== ATP synthase subunit a (ATP6) in Macaca fascicularis [A0A088CFL9] ==

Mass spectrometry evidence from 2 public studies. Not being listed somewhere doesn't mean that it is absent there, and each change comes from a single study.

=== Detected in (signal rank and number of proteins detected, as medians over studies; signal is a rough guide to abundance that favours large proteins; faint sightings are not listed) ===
- liver — no. 370 of 4300 (1 study)
- spinal cord — no. 600 of 5200 (1 study)
- cerebral cortex — no. 730 of 5300 (1 study)